Protein abundance in human SW480 colorectal cancer cells (rows 1–263 of 5803)

SW480 is a human colorectal adenocarcinoma cell line derived from a primary tumour. The cells were transfected with a non-targeting control or with RNAs directed at either the full-length HMGN3 transcript or its exon-6-skipped form, using the RNA-targeting CRISPR-RfxCas13d system. All conditions are pooled here to describe the general whole-cell protein content of the line.

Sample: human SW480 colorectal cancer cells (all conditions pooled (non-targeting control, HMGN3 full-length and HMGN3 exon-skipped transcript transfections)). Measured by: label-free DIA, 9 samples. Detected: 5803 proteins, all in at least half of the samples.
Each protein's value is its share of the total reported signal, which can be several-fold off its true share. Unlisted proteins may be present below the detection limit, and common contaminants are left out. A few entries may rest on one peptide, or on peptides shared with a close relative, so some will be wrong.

rank,gene name,name,share (ppm)
1,KRT18,"Keratin, type I cytoskeletal 18",18000
2,HNRNPA2B1,Heterogeneous nuclear ribonucleoproteins A2/B1,18000
3,H4C16,,15000
4,HSPD1,"60 kDa heat shock protein, mitochondrial",11000
5,ANXA2,Annexin A2,9700
6,HSPE1,"10 kDa heat shock protein, mitochondrial",9100
7,SLC2A1,"Solute carrier family 2, facilitated glucose transporter member 1",8400
8,GAPDH,Glyceraldehyde-3-phosphate dehydrogenase,6700
9,S100A11,Protein S100-A11,6500
10,PKM,Pyruvate kinase PKM,6000
11,LMNA,Prelamin-A/C,5900
12,NCL,Nucleolin,5600
13,H1-5,Histone H1.5,5300
14,HSPA8,Heat shock cognate 71 kDa protein,4900
15,NPM1,Nucleophosmin,4500
16,LDHA,L-lactate dehydrogenase A chain,4200
17,ATP5F1A,"ATP synthase F(1) complex subunit alpha, mitochondrial",4200
18,RPS25,Small ribosomal subunit protein eS25,4100
19,HNRNPK,Heterogeneous nuclear ribonucleoprotein K,4000
20,HSPA5,Endoplasmic reticulum chaperone BiP,3800
21,MDH2,"Malate dehydrogenase, mitochondrial",3800
22,MT-CO2,Cytochrome c oxidase subunit 2,3400
23,HNRNPU,Heterogeneous nuclear ribonucleoprotein U,3300
24,SLC1A5,Neutral amino acid transporter B(0),3300
25,VIM,Vimentin,3300
26,HNRNPD,Heterogeneous nuclear ribonucleoprotein D0,3200
27,SLC25A3,Solute carrier family 25 member 3,2900
28,S100A6,Protein S100-A6,2900
29,ENO1,Alpha-enolase,2800
30,SHMT2,"Serine hydroxymethyltransferase, mitochondrial",2600
31,ATP5F1B,"ATP synthase F(1) complex subunit beta, mitochondrial",2500
32,SSBP1,"Single-stranded DNA-binding protein, mitochondrial",2500
33,S100A10,Protein S100-A10,2500
34,TUFM,"Elongation factor Tu, mitochondrial",2400
35,RCN1,Reticulocalbin-1,2400
36,H1-2,Histone H1.2,2400
37,PCNA,Proliferating cell nuclear antigen,2400
38,TPI1,Triosephosphate isomerase,2400
39,AHNAK,Neuroblast differentiation-associated protein AHNAK,2400
40,PPIA,Peptidyl-prolyl cis-trans isomerase A,2400
41,HSP90AA1,Heat shock protein HSP 90-alpha,2300
42,RTN4,Reticulon-4,2300
43,GANAB,Neutral alpha-glucosidase AB,2300
44,PDIA3,Protein disulfide-isomerase A3,2300
45,ACTN4,Alpha-actinin-4,2100
46,FLNB,Filamin-B,2000
47,YWHAZ,14-3-3 protein zeta/delta,2000
48,STOML2,"Stomatin-like protein 2, mitochondrial",2000
49,HNRNPA1,Heterogeneous nuclear ribonucleoprotein A1,2000
50,RPL31,Large ribosomal subunit protein eL31,2000
51,SLC25A5,ADP/ATP translocase 2,2000
52,RAN,GTP-binding nuclear protein Ran,2000
53,HSPA9,"Stress-70 protein, mitochondrial",2000
54,ETFB,Electron transfer flavoprotein subunit beta,2000
55,PLP2,Proteolipid protein 2,1900
56,ALDOA,Fructose-bisphosphate aldolase A,1900
57,LMNB1,Lamin-B1,1900
58,H1-0,Histone H1.0,1900
59,PHB1,Prohibitin 1,1800
60,RPL27A,Large ribosomal subunit protein uL15,1800
61,PHB2,Prohibitin-2,1800
62,SFPQ,"Splicing factor, proline- and glutamine-rich",1800
63,DHX9,ATP-dependent RNA helicase A,1800
64,RPL13,Large ribosomal subunit protein eL13,1800
65,CS,"Citrate synthase, mitochondrial",1800
66,RPLP2,Large ribosomal subunit protein P2,1700
67,HSP90B1,Endoplasmin,1700
68,HMGA1,High mobility group protein HMG-I/HMG-Y,1700
69,HADHB,"Trifunctional enzyme subunit beta, mitochondrial",1700
70,RPL6,Large ribosomal subunit protein eL6,1700
71,ACADVL,"Very long-chain specific acyl-CoA dehydrogenase, mitochondrial",1700
72,RPS6,Small ribosomal subunit protein eS6,1600
73,CANX,Calnexin,1600
74,PRDX1,Peroxiredoxin-1,1600
75,AK2,"Adenylate kinase 2, mitochondrial",1600
76,TRIM28,Transcription intermediary factor 1-beta,1600
77,PSAP,Prosaposin,1600
78,HNRNPM,Heterogeneous nuclear ribonucleoprotein M,1600
79,XRCC6,X-ray repair cross-complementing protein 6,1600
80,RPL10A,Large ribosomal subunit protein uL1,1600
81,PTBP1,Polypyrimidine tract-binding protein 1,1500
82,HNRNPL,Heterogeneous nuclear ribonucleoprotein L,1500
83,RPS13,Small ribosomal subunit protein uS15,1500
84,HSD17B10,3-hydroxyacyl-CoA dehydrogenase type-2,1500
85,FLNA,Filamin-A,1500
86,RPL29,Large ribosomal subunit protein eL29,1500
87,P4HB,Protein disulfide-isomerase,1500
88,PRDX3,"Thioredoxin-dependent peroxide reductase, mitochondrial",1500
89,S100A4,Protein S100-A4,1400
90,RPL7A,Large ribosomal subunit protein eL8,1400
91,RBP1,Retinol-binding protein 1,1400
92,HMGN2,Non-histone chromosomal protein HMG-17,1400
93,PLEC,Plectin,1400
94,FBL,rRNA 2'-O-methyltransferase fibrillarin,1400
95,PPIB,Peptidyl-prolyl cis-trans isomerase B,1400
96,RPL22,Large ribosomal subunit protein eL22,1400
97,SLC3A2,Amino acid transporter heavy chain SLC3A2,1400
98,COX4I1,"Cytochrome c oxidase subunit 4 isoform 1, mitochondrial",1400
99,ATP1A1,Sodium/potassium-transporting ATPase subunit alpha-1,1300
100,RALY,RNA-binding protein Raly,1300
101,VCP,Transitional endoplasmic reticulum ATPase,1300
102,RPL19,Large ribosomal subunit protein eL19,1300
103,TALDO1,Transaldolase,1300
104,RPS3,Small ribosomal subunit protein uS3,1300
105,RPL11,Large ribosomal subunit protein uL5,1300
106,FUBP1,Far upstream element-binding protein 1,1300
107,COX6C,Cytochrome c oxidase subunit 6C,1300
108,GOT2,"Aspartate aminotransferase, mitochondrial",1300
109,PDIA6,Protein disulfide-isomerase A6,1300
110,RPL8,Large ribosomal subunit protein uL2,1300
111,LAMP1,Lysosome-associated membrane glycoprotein 1,1300
112,ILF3,Interleukin enhancer-binding factor 3,1300
113,RPS14,Small ribosomal subunit protein uS11,1300
114,EEF2,Elongation factor 2,1300
115,BSG,Basigin,1300
116,TKT,Transketolase,1200
117,CLTC,Clathrin heavy chain 1,1200
118,VDAC1,Non-selective voltage-gated ion channel VDAC1,1200
119,LGALS1,Galectin-1,1200
120,CTSD,Cathepsin D,1200
121,HNRNPF,Heterogeneous nuclear ribonucleoprotein F,1200
122,RPL3,Large ribosomal subunit protein uL3,1200
123,CYCS,Cytochrome c,1200
124,OAT,"Ornithine aminotransferase, mitochondrial",1200
125,RPS18,Small ribosomal subunit protein uS13,1200
126,RPL5,Large ribosomal subunit protein uL18,1100
127,RPL18,Large ribosomal subunit protein eL18,1100
128,PDIA4,Protein disulfide-isomerase A4,1100
129,TGM2,Protein-glutamine gamma-glutamyltransferase 2,1100
130,MSH6,DNA mismatch repair protein Msh6,1100
131,RPL14,Large ribosomal subunit protein eL14,1100
132,FEN1,Flap endonuclease 1,1100
133,NPC2,NPC intracellular cholesterol transporter 2,1100
134,ANP32A,Acidic leucine-rich nuclear phosphoprotein 32 family member A,1100
135,KHSRP,Far upstream element-binding protein 2,1100
136,PARP1,Poly [ADP-ribose] polymerase 1,1100
137,RPL15,Large ribosomal subunit protein eL15,1100
138,RPL23A,Large ribosomal subunit protein uL23,1100
139,HSP90AB1,Heat shock protein HSP 90-beta,1100
140,RPL23,Large ribosomal subunit protein uL14,1100
141,TMPO,,1100
142,CYB5B,Cytochrome b5 type B,1100
143,RAB7A,Ras-related protein Rab-7a,1100
144,RPS15A,Small ribosomal subunit protein uS8,1100
145,PTMA,Prothymosin alpha,1100
146,MATR3,Matrin-3,1000
147,LDHB,L-lactate dehydrogenase B chain,1000
148,ALYREF,THO complex subunit 4,1000
149,RPL27,Large ribosomal subunit protein eL27,1000
150,MIF,Macrophage migration inhibitory factor,1000
151,COX5B,"Cytochrome c oxidase subunit 5B, mitochondrial",1000
152,HNRNPC,Heterogeneous nuclear ribonucleoproteins C1/C2,1000
153,RPL35A,Large ribosomal subunit protein eL33,1000
154,STIP1,Stress-induced-phosphoprotein 1,1000
155,DPYSL5,Dihydropyrimidinase-related protein 5,990
156,LRRC59,Leucine-rich repeat-containing protein 59,980
157,COX5A,"Cytochrome c oxidase subunit 5A, mitochondrial",980
158,HSPH1,Heat shock protein 105 kDa,970
159,RPS7,Small ribosomal subunit protein eS7,960
160,LRPPRC,"Leucine-rich PPR motif-containing protein, mitochondrial",950
161,CTSZ,Cathepsin Z,950
162,CCT8,T-complex protein 1 subunit theta,950
163,SARNP,SAP domain-containing ribonucleoprotein,930
164,RPL12,Large ribosomal subunit protein uL11,930
165,RPN1,Dolichyl-diphosphooligosaccharide--protein glycosyltransferase subunit 1,930
166,ITGB4,Integrin beta-4,930
167,HSPB1,Heat shock protein beta-1,920
168,RPL4,Large ribosomal subunit protein uL4,920
169,HADHA,"Trifunctional enzyme subunit alpha, mitochondrial",920
170,LASP1,LIM and SH3 domain protein 1,920
171,PFN1,Profilin-1,910
172,IMMT,MICOS complex subunit MIC60,910
173,KHDRBS1,"KH domain-containing, RNA-binding, signal transduction-associated protein 1",900
174,DLST,"Dihydrolipoyllysine-residue succinyltransferase component of 2-oxoglutarate dehydrogenase complex, mitochondrial",900
175,CLIC1,Chloride intracellular channel protein 1,890
176,TMSB10,Thymosin beta-10,890
177,YWHAQ,14-3-3 protein theta,890
178,MRPL12,Large ribosomal subunit protein bL12m,880
179,PRKDC,DNA-dependent protein kinase catalytic subunit,880
180,GLS,"Glutaminase kidney isoform, mitochondrial",880
181,SNRPA1,U2 small nuclear ribonucleoprotein A',880
182,CALR,Calreticulin,870
183,RBMX,"RNA-binding motif protein, X chromosome",870
184,SRSF7,Serine/arginine-rich splicing factor 7,860
185,TOP1,DNA topoisomerase 1,860
186,RPL7,Large ribosomal subunit protein uL30,850
187,ACTN1,Alpha-actinin-1,850
188,RPS19,Small ribosomal subunit protein eS19,850
189,VAPA,Vesicle-associated membrane protein-associated protein A,850
190,RPL35,Large ribosomal subunit protein uL29,840
191,MCM5,DNA replication licensing factor MCM5,840
192,TFRC,Transferrin receptor protein 1,830
193,TRAP1,"Heat shock protein 75 kDa, mitochondrial",830
194,YWHAB,14-3-3 protein beta/alpha,830
195,DDX5,Probable ATP-dependent RNA helicase DDX5,830
196,EEF1G,Elongation factor 1-gamma,820
197,SRSF1,Serine/arginine-rich splicing factor 1,820
198,BCAP31,B-cell receptor-associated protein 31,820
199,ACTR2,Actin-related protein 2,820
200,RPS2,Small ribosomal subunit protein uS5,820
201,NASP,Nuclear autoantigenic sperm protein,820
202,POLD1,DNA polymerase delta catalytic subunit,820
203,VDAC2,Non-selective voltage-gated ion channel VDAC2,820
204,GRPEL1,"GrpE protein homolog 1, mitochondrial",810
205,THRAP3,Thyroid hormone receptor-associated protein 3,810
206,MCM6,DNA replication licensing factor MCM6,810
207,UBA1,Ubiquitin-like modifier-activating enzyme 1,800
208,PGRMC1,Membrane-associated progesterone receptor component 1,800
209,ANXA5,Annexin A5,790
210,PCBP1,Poly(rC)-binding protein 1,780
211,YWHAG,14-3-3 protein gamma,770
212,PDHB,"Pyruvate dehydrogenase E1 component subunit beta, mitochondrial",770
213,CALU,Calumenin,770
214,RPL28,Large ribosomal subunit protein eL28,770
215,SNRNP70,U1 small nuclear ribonucleoprotein 70 kDa,760
216,MYL6,Myosin light polypeptide 6,760
217,UQCRC1,"Cytochrome b-c1 complex subunit 1, mitochondrial",760
218,RPS12,Small ribosomal subunit protein eS12,760
219,ELAVL1,ELAV-like protein 1,750
220,CLTA,Clathrin light chain A,750
221,SRSF6,Serine/arginine-rich splicing factor 6,750
222,RAB5C,Ras-related protein Rab-5C,750
223,AHCY,Adenosylhomocysteinase,740
224,SEC61B,Protein transport protein Sec61 subunit beta,740
225,HMGN1,Non-histone chromosomal protein HMG-14,740
226,HNRNPA3,Heterogeneous nuclear ribonucleoprotein A3,740
227,FAU,Ubiquitin-like FUBI-ribosomal protein eS30 fusion protein,740
228,RPS5,Small ribosomal subunit protein uS7,740
229,DDOST,Dolichyl-diphosphooligosaccharide--protein glycosyltransferase 48 kDa subunit,730
230,CCT4,T-complex protein 1 subunit delta,730
231,APMAP,Adipocyte plasma membrane-associated protein,730
232,API5,Apoptosis inhibitor 5,730
233,EIF2S1,Eukaryotic translation initiation factor 2 subunit 1,730
234,SLC7A5,Large neutral amino acids transporter small subunit 1,730
235,U2AF1,Splicing factor U2AF 35 kDa subunit,730
236,CTSB,Cathepsin B,730
237,ILF2,Interleukin enhancer-binding factor 2,730
238,FUS,RNA-binding protein FUS,720
239,PCBP2,Poly(rC)-binding protein 2,720
240,PRKCSH,Glucosidase 2 subunit beta,720
241,ACAT1,"Acetyl-CoA acetyltransferase, mitochondrial",720
242,SSB,Lupus La protein,710
243,MAP3K19,Mitogen-activated protein kinase kinase kinase 19,710
244,RPS28,Small ribosomal subunit protein eS28,710
245,LMNB2,Lamin-B2,710
246,RPS9,Small ribosomal subunit protein uS4,710
247,TMEM109,Voltage-gated monoatomic cation channel TMEM109,710
248,SYNCRIP,Heterogeneous nuclear ribonucleoprotein Q,700
249,TMX1,Thioredoxin-related transmembrane protein 1,700
250,HNRNPR,Heterogeneous nuclear ribonucleoprotein R,690
251,XRCC5,X-ray repair cross-complementing protein 5,680
252,ERP44,Endoplasmic reticulum resident protein 44,680
253,RSL1D1,Ribosomal L1 domain-containing protein 1,680
254,RPS3A,Small ribosomal subunit protein eS1,680
255,MCM3,DNA replication licensing factor MCM3,680
256,DDB1,DNA damage-binding protein 1,680
257,CTNNA1,Catenin alpha-1,670
258,SOD1,Superoxide dismutase [Cu-Zn],670
259,ANP32B,Acidic leucine-rich nuclear phosphoprotein 32 family member B,670
260,SUCLG1,"Succinate--CoA ligase [ADP/GDP-forming] subunit alpha, mitochondrial",670
261,YWHAE,14-3-3 protein epsilon,660
262,SPTBN1,"Spectrin beta chain, non-erythrocytic 1",660
263,RAB14,Ras-related protein Rab-14,660

Keratin 18 ranks among the most abundant proteins, as expected for an epithelial carcinoma line, while vimentin is also prominent, a mesenchymal marker this line is known to express. The glucose transporter GLUT1 (SLC2A1) and the amino acid transporter SLC1A5 stand out among membrane proteins, alongside the usual glycolytic enzymes, chaperones and hnRNPs.